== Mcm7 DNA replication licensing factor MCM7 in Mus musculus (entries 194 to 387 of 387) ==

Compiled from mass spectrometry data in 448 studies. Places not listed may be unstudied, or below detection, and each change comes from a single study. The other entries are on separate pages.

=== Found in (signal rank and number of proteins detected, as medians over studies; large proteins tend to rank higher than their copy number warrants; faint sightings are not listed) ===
  C2C12 myotubes; #2000 of 5400 (2 studies, 1300 to 2600)
  lung; #2200 of 6500 (12 studies, middle half 1900 to 4000)
  intestine; #2400 of 7600 (3 studies, 2100 to 4000)
  calvarial osteoblasts; #2000 of 4800 (1 study)
  small intestine; #2200 of 6000 (2 studies, 2000 to 2400)
  intestinal crypts; #1800 of 3800 (2 studies, 1700 to 1900)
  gastric epithelial cells; #1900 of 4400 (1 study)
  kidney; #2300 of 5900 (6 studies, 720 to 6800)
  synovial fluid cells; #1700 of 3100 (1 study)
  intestinal epithelial cells; #2600 of 7300 (1 study)
  liver sinusoidal endothelial cells; #2400 of 6500 (1 study)
  cortical neurons; #2300 of 5800 (6 studies, 680 to 5800)
  Paneth cells (Mus musculus with Salmonella enterica); #2100 of 4600 (1 study)
  small intestine epithelium; #2000 of 4200 (2 studies, 1900 to 2100)
  1-cell embryo; #1500 of 2500 (1 study)
  Paneth cells; #2100 of 4600 (1 study)
  2-cell embryo; #1500 of 2200 (1 study)
  glomerulus; #2300 of 5100 (2 studies, 2000 to 2500)
  colon epithelium (Mus musculus with Citrobacter rodentium); #2500 of 6300 (1 study)
  podocytes; #2800 of 7400 (1 study)
  heart left ventricle; #1800 of 2900 (1 study)
  liver; #2800 of 6800 (15 studies, middle half 1700 to 3600)
  liver-recruited macrophages; #2400 of 4600 (1 study)
  peritoneal exudate cells; #2400 of 4700 (1 study)
  stomach; #3100 of 7700 (3 studies, 2000 to 4100)
  hippocampal neurons; #3100 of 7300 (2 studies, 3000 to 3200)
  splenic red pulp macrophages; #2900 of 6400 (1 study)
  heart; #2600 of 4900 (5 studies, 610 to 3500)
  skeletal muscle; #2800 of 5100 (2 studies, 2000 to 3500)
  nucleus pulposus; #2600 of 4300 (1 study)
  cecum; #2600 of 4200 (1 study)
  glomerular endothelial cells; #2600 of 4000 (1 study)
  striatum; #3000 of 5100 (1 study)
  gonadal white adipocytes; #3800 of 7600 (1 study)
  pancreatic islets; #4000 of 8400 (3 studies, 3700 to 5300)
  microglia; #3600 of 6800 (4 studies, 660 to 6000)
  pancreas; #3200 of 5300 (2 studies, 1400 to 5000)
  forebrain excitatory neurons; #3000 of 4700 (1 study)
  retina; #3700 of 6500 (2 studies, 2400 to 5000)
  peritoneal macrophages; #4000 of 6800 (1 study)
  primary neurons; #5000 of 9200 (1 study)
  lung fibroblasts; #4500 of 7100 (1 study)
  glomeruli; #5400 of 9700 (1 study)
  brain; #5300 of 9200 (2 studies, 3900 to 6700)
  visceral adipose tissue; #5200 of 8700 (1 study)
  brown adipose tissue; #5200 of 7900 (1 study)
  kidney glomerulus; #5700 of 8800 (1 study)
  subcutaneous adipose tissue; #5900 of 8700 (1 study)

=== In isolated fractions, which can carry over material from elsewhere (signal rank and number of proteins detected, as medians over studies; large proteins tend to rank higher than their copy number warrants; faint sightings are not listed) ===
  epiblast stem cells, chromatin; #83 of 4000 (1 study)
  early differentiated embryonic stem cells, chromatin; #87 of 4200 (1 study)
  MIN6 cells, extracellular vesicles; #90 of 1100 (1 study)
  embryonic stem cells, chromatin; #180 of 3500 (5 studies, 56 to 550)
  bone marrow, cytoplasm; #310 of 7300 (1 study)
  embryonic stem cells, cytosol; #230 of 3300 (1 study)
  pancreas, soluble fraction; #280 of 4000 (1 study)
  SCLC cells, extracellular vesicles; #220 of 2300 (1 study)
  embryonic stem cells, nuclear extract; #280 of 3200 (2 studies, 270 to 300)
  GT1-7 cells, mitochondria; #290 of 3400 (1 study)
  small intestinal epithelial cells, cytosol; #400 of 4900 (1 study)
  embryonic stem cells, nucleus; #380 of 4200 (3 studies, 180 to 820)
  GT1-7 cells, light organelle pellet; #360 of 3500 (1 study)
  RAW264.7 cells, phagosomes; #330 of 2800 (1 study)
  neocortex, 80S ribosomes; #300 of 2200 (1 study)
  bone marrow, membranes; #620 of 8500 (1 study)
  pluripotent stem cells, chromatin; #520 of 5600 (1 study)
  mesothelial cells, cytosol; #470 of 4200 (1 study)
  hepatic stellate cells, cytosol; #410 of 3100 (1 study)
  mesothelial cells, membranes; #580 of 6000 (1 study)
  brain endothelial cells, extracellular vesicles; #580 of 4900 (1 study)
  stem cells, chromatin; #540 of 4300 (1 study)
  MH-S cells, extracellular vesicles; #560 of 4300 (1 study)
  induced regulatory T cells, cell surface; #420 of 2400 (1 study)
  iKras PDAC cells, OOPS organic phase; #460 of 2800 (1 study)
  embryonic fibroblasts, chromatin gradient fraction 4; #390 of 1900 (1 study)
  C2C12 cells, cytoplasm; #810 of 6900 (1 study)
  cancer-associated fibroblasts, culture medium; #580 of 3400 (1 study)
  bone marrow neutrophils, neutrophil extracellular traps; #690 of 4600 (1 study)
  embryonic fibroblasts, membranes; #700 of 3700 (1 study)
  intestinal organoids, mitochondria; #620 of 2700 (1 study)
  T-cell blasts, exosomes; #730 of 3500 (1 study)
  pancreatic cancer cells, culture medium; #710 of 2800 (1 study)
  bone marrow neutrophils, neutrophil extracellular traps (Mus musculus with SFTS virus); #880 of 4200 (1 study)
  embryonic stem cells, mitotic chromosomes; #770 of 3100 (1 study)
  T-cell blasts, T-cell immunological synaptosomes; #830 of 3300 (1 study)
  8661 pancreatic cancer cells, culture medium; #740 of 2600 (1 study)
  C2C12 cells, nucleus; #1300 of 5800 (1 study)
  primary myoblasts, cytoplasm; #1100 of 3800 (1 study)
  small intestinal epithelial cells, membranes; #1700 of 6400 (1 study)

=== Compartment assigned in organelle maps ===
  cytoplasm (UniProt gives nucleus and chromosome); liver

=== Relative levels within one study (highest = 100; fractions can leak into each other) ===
  thymus 100, spleen 15, lung 3
  blastocyst 100, morula 50, 8-cell embryo 45, late 1-cell embryo 41, down to 4-cell embryo 38
  BV-2 cells 100, microglia 7, cultured microglia 5
  bone marrow 100, spleen 72, large intestine 19, small intestine 13, down to liver 4
  paw skin 100, dorsal root ganglion 3
  fractions of neural stem cells: cytosol 100, whole 70, nucleus 48
  fractions of 4T1 cells: small extracellular vesicles 100, large extracellular vesicles 47, blebbisomes 33, 2800 g pellet 21

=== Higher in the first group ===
  LPS + IL-4 stimulation vs naive — primary B cells from mouse lymph nodes, activated in culture — 6-fold (n=3)
  activated vs naive — primary B cells from mouse lymph nodes — 4.9-fold (n=3)
  LPS and IL-4 (24 h) vs naive — CD19+ B cells sorted from lymph nodes of adult C57BL/6 mice — 3.8-fold (n=3)
  anti-CD40 (40 h) vs naive — B cells purified from lymph nodes of adult C57BL/6 mice — 2.8-fold (n=3)
  anti-CD40 + IL-4 (40 h) vs naive — B cells purified from lymph nodes of adult C57BL/6 mice — 6-fold (n=3)
  anti-IgM (40 h) vs naive — B cells purified from lymph nodes of adult C57BL/6 mice — 7.7-fold (n=3)
  anti-IgM + anti-CD40 (40 h) vs naive — B cells purified from lymph nodes of adult C57BL/6 mice — 7.1-fold (n=3); this study has 2 more such comparisons
  blastocyst vs full-grown oocyte — blastocysts from C57BL/6J female x PWK/PhJ male mice, cultured in vitro from 8-cell embryos vs full-grown oocytes of C57BL/6J female mice — 5.7-fold (n=2)
  sorafenib vs DMSO — C2C12 mouse myotubes — 2.1-fold (n=3)
  CD3/CD28 stimulation for 48 h vs not stimulated, Foxk1 knockout — CD8+ T cells from wild-type mice — 2.7-fold (n=4)
  DSS colitis day 10 vs healthy — decellularized extracellular matrix of colon from mice — 2.2-fold (n=5)
  wild-type C. rodentium-attached cells (6 dpi) vs uninfected — EpCAM+ colonic epithelial cells sorted from distal colon of C57BL/6 mice — 1.6-fold (n=3)
  CRM12 C. rodentium-attached cells (6 dpi) vs uninfected — EpCAM+ colonic epithelial cells sorted from distal colon of C57BL/6 mice — 1.5-fold (n=3)
  Lrrc58 siRNA B vs scramble siRNA — primary hepatocytes isolated from mouse liver, cultured — 1.9-fold (n=5)
  LPS (6 h) vs untreated, in MARCKS knockout cells — immortalized mouse macrophages with CRISPR MARCKS knockout — 1.5-fold (n=3)
  wild-type Citrobacter rodentium infection vs uninfected — intestinal epithelial cells isolated from the colon of mice — 1.4-fold (n=2)
  young plasma sEV injection vs PBS injection — kidney of 21-month-old male C57BL/6J mice — 1.6-fold (n=4)
  liver-specific Uox knockout vs control — kidney of mice with hepatocyte-specific Uox deletion and control mice — 2.6-fold (n=6)
  anti-THSD7A IgG vs control IgG, in wild-type mice — isolated glomeruli of mice — 3.7-fold (n=7)
  CDAHFD vs regular chow — liver of mice — 3.1-fold (n=6)
  2% cholesterol vs none, both Coasy ASO on CDAHFD — liver of mice — 2-fold (n=6)
  CCl4 vs olive oil control — liver of male C57BL/6 mice — 4.1-fold (n=3)
  hepatocyte Tsc1 knockout with RagA GTP vs wild type — livers of adult female mice after 24 h fasting — 1.7-fold (n=4)
  hepatocyte-specific Atg7 knockout vs control — cytoplasmic fraction of livers from 3-month-old C57BL/6 mice — 9.3-fold
  hepatocyte Atg7 knockout with p62 S351A vs control — cytoplasmic fraction of livers from 3-month-old C57BL/6 mice — 5.9-fold
  high-fat diet vs normal chow diet — liver of mice — 2.6-fold (n=8)
  APP NL-G-F knock-in vs wild type, 12 months old — CD11b-positive microglia isolated from cerebrum of mice — 2-fold (n=3)
  Cln3Δex7/8 homozygous vs control, at 12 months of age — acutely isolated (CD11b MACS) microglia from mice — 2-fold (n=4)
  24 h activation with anti-CD3/CD28 vs resting, young mice — naive CD4+ T cells purified from spleens of mice — 3.8-fold (n=3)
  cerulein-induced acute pancreatitis vs sham — pancreas of mice — 1.6-fold (n=6)
  siRNA knockdown vs negative control siRNA — cultured NG2-positive pericytes from mouse skin — 1.9-fold (n=3)
  Oat knockout vs heterozygous — retina of Oat mutant mouse line — 1.6-fold (n=4)
  round spermatids vs late diplotene spermatocytes — sorted male germ cells from mouse testis — 1.7-fold (n=3)
  spared nerve injury vs sham surgery, 14 days after — sciatic nerve of 4-week-old female mice — 3-fold (n=5)
  spared nerve injury vs sham surgery, 14 days after — sciatic nerve of 4-week-old male mice — 3.2-fold (n=6)
  activated (CD11a-positive) vs control (CD11a-negative) CD4+ T cells, in wild-type mice — flow-sorted splenic CD4+ T cells from Plasmodium chabaudi-infected mice at day 6 of infection — 3.1-fold (n=3)
  activated (CD11a-positive) vs control (CD11a-negative) CD4+ T cells, in P2rx7 knockout mice — flow-sorted splenic CD4+ T cells from Plasmodium chabaudi-infected mice at day 6 of infection — 4.1-fold (n=3)
  corneal abrasion (18 h) vs basal, in Pax6+/- mutant mice — tears of adult female mice — quantified only in Female mutant abraded (n=5)

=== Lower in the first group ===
  trametinib plus nintedanib (7 days) vs untreated — secreted proteins in concentrated culture supernatant of mouse 9091 pancreatic cancer cells — quantified only in 9091 control (n=3)
  Eif4a1 knockout vs wild type — splenic B cells from Cd23-cre mice activated for 24 h on CD40L-expressing feeder cells with IL-4 — 1.7-fold (n=3)
  rapamycin vs no rapamycin, both with anti-IgM + anti-CD40 + IL-4 — primary B cells from mouse lymph nodes, activated in culture — 1.7-fold (n=3)
  MYCi361 vs untreated, both activated — primary B cells from mouse lymph nodes — 3.2-fold (n=3)
  Compound 27 Elovl1 inhibitor (7 days) vs vehicle — membrane fraction of bone marrow cells from INR leukemic mice co-cultured with bone marrow endothelial cells — 1.7-fold (n=3)
  C. rodentium-attached vs non-attached cells, wild-type infection at 6 dpi — EpCAM+ colonic epithelial cells sorted from distal colon of C57BL/6 mice — 1.4-fold (n=3)
  oxaliplatin (25 uM, 48 h) vs vehicle — cultured dorsal root ganglion explants of adult wild-type mice — quantified only in Vehicle (n=4)
  differentiated enterocyte-like state (Wnt inhibition with IWP-2) vs crypt-like state (Wnt stimulation with CHIR99021) — mini-gut organoids grown from mouse Lgr5+ intestinal stem cells in Matrigel — 2.4-fold (n=3)
  differentiated (Wnt inhibition, IWP-2) vs crypt-like (Wnt stimulation, CHIR99021) — mini-gut organoids grown in Matrigel from mouse Lgr5+ intestinal stem cells — 2.3-fold (n=3)
  4 weeks vs 1 week of age — kidney of C57BL/6J mice — 8.5-fold (n=10)
  methionine-deprived diet vs control diet, both after ischemia-reperfusion injury — kidney of male mice — 1.6-fold (n=3)
  postnatal day 1 vs embryonic day 15.5, wild type — whole lenses of postnatal day 1 C57BL/6J mice vs whole lenses of embryonic day 15.5 C57BL/6J mice — 1.7-fold (n=3)
  NPLC0393 vs no NPLC0393, both with CCl4 — liver of male C57BL/6 mice — 2.9-fold (n=3)
  4 weeks vs 1 week of age — liver of C57BL/6J mice — 4.2-fold (n=10)
  Suox knockout vs wild type — liver of mice — 1.9-fold (n=5)
  treadmill exercise training vs sedentary, both on a high-fat diet — liver of mice — 2.4-fold (n=8)
  450 mOsm/l medium vs 350 mOsm/l control, both at 37 °C — quiescent primary lung fibroblasts from mice, grown to confluence in culture — 1.4-fold (n=2)
  Neisseria OMVs (50 µg/mL, 24 h) vs PBS — mouse macrophages in culture — 1.6-fold (n=3)
  poly(I:C) (10 µg/ml, 24 h) vs untrained — macrophages differentiated in culture from mouse Hoxb8 progenitors with M-CSF — 1.5-fold (n=4)
  IL-4 vs untreated — cultured primary mouse mast cells — 2.1-fold (n=4)
  IgE and IL-4 vs untreated — cultured primary mouse mast cells — 2.6-fold (n=4)
  E15.5 vs E14 — neocortex lysate of CD-1 mice — 2.1-fold (n=3)
  P0 vs E17 — neocortex lysate of CD-1 mice — 3.3-fold (n=3)
  E17 vs E15.5 — polysome fraction from neocortex of CD-1 mice — 2-fold (n=3)
  valinomycin vs vehicle — mouse NIH-3T3 fibroblasts — 2.5-fold (n=3)
  postnatal day 5 vs day 2 — oocytes isolated from mouse ovaries — 1.5-fold (n=6)
  DMXAA (4 h) vs DMSO — serum-free conditioned medium of mouse RAW264.7 macrophage cells — 1.9-fold (n=3)
  14-week-old vs 4-week-old females — sciatic nerve of C57BL/6J mice — 2-fold (n=3)
  4 weeks vs 1 week of age — spleen of C57BL/6J mice — 2.1-fold (n=10)
  8 weeks vs 4 weeks of age — spleen of C57BL/6J mice — 2-fold (n=10)
  cold (5 °C) vs thermoneutral (30 °C), 3 weeks — subcutaneous white adipose tissue of male C57BL/6J mice — 2.3-fold (n=5)
  pathogenic Th2 (TSLP + anti-GITR) vs classical Th2 polarisation, in HDAC1 knockout cells — in vitro polarised CD4+ T cells from spleen and lymph nodes of mice — 1.4-fold (n=4)

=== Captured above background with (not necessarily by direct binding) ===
  ID4 pull-down vs IgG control — anti-ID4 pull-downs from mouse Comma-Dβ mammary epithelial cells vs anti-IgG pull-downs from mouse Comma-Dβ mammary epithelial cells — 2.6-fold (n=6)
  anti-GR pull-down vs IgG pull-down, in wild-type cells — anti-GR ChIP pull-downs from mouse embryonic fibroblasts — 18-fold (n=3)
  EdU pulse vs DMSO control, harvested immediately — streptavidin pull-downs of EdU-labelled DNA-bound proteins from murine polyomavirus-infected C57 mouse embryonic fibroblasts — 4-fold (n=5)
  EdU pulse-chase (2 h) vs DMSO control with 2 h chase — streptavidin pull-downs of EdU-labelled DNA-bound proteins from murine polyomavirus-infected C57 mouse embryonic fibroblasts — 7.8-fold (n=5)
  wild-type Morc3-3xFLAG rescue pull-down vs untagged control pull-down — anti-FLAG pull-downs from crosslinked chromatin of mouse embryonic stem cells — 14-fold (n=3)
  EU-labelled vs no-EU control, 0 h of NANOG degradation — EU-RNA click-chemistry pull-downs from mouse embryonic stem cells — quantified only in EU 0 h (n=3)
  FLAG-Trnp1 pull-down vs untagged Trnp1 control — anti-FLAG pull-downs from nuclear extracts of mouse P19 cells expressing Trnp1 — 4.6-fold (n=3)

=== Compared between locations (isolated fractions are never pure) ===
  secretory progenitors and deep crypt secretory cells vs stem cells — Mus musculus — 2.7-fold lower (n=3)
  GFP-positive interneurons vs GFP-negative cells, both sham — Mus musculus — 3-fold higher (n=6)
  villi vs crypts, both pair-fed — Mus musculus — 2.5-fold lower (n=7)
  Lgr5-high cells vs Lgr5-low cells — Mus musculus — 1.6-fold higher (n=12)
  lung vs kidney — Mus musculus — quantified only in lung (n=3)
  mesangial cells vs endothelial cells — Mus musculus — quantified only in endothelial (n=5)
  nucleus vs cytosol — mouse neural stem cells — 2.1-fold lower (n=4)
  sorted mast cells vs total peritoneal exudate cells — Mus musculus — 2-fold higher (n=6)
  pDC vs cDC1 — Mus musculus — 3.6-fold lower (n=4)
  pDC vs cDC2 — Mus musculus — 2.7-fold lower (n=4)
  podocytes vs endothelial cells — Mus musculus — quantified only in endothelial (n=5)
  epithelial cell-enriched fraction vs whole jejunum tissue — Mus musculus — 1.7-fold lower (n=9)
  TIS vs parental cell lysate — Mus musculus T-cell blasts — 17-fold lower (n=3)
  exosomes vs parental cell lysate — Mus musculus T-cell blasts — 11-fold lower (n=3)
  TIS vs parental cell lysate — Mus musculus T-cell blasts — 3.8-fold lower (n=3)
  exosomes vs parental cell lysate — Mus musculus T-cell blasts — 4.3-fold lower (n=3)
  thymus vs spleen — Mus musculus — 5.4-fold higher (n=3)

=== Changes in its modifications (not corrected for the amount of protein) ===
  S321 phosphorylation (Q61881): EPO vs untreated, wild-type JAK2 — mouse Ba/F3 pro-B cells expressing JAK2 — 1.6-fold higher (n=4)
  S321 phosphorylation (Q61881): Ybx1 shRNA knockdown vs non-targeting shRNA — mouse Ba/F3 pro-B cells expressing JAK2 V617F — 1.6-fold higher (n=4)
  S321 phosphorylation (Q61881): etoposide (0.5 µM, 4 h) vs untreated — mouse embryonic stem cells grown in SILAC medium — 5.7-fold higher (n=2)
  S674 phosphorylation (Q61881): MEK inhibitor vs DMSO — mouse Ba/F3 pro-B cells expressing JAK2 V617F — quantified only in MEK inhibitor (n=4)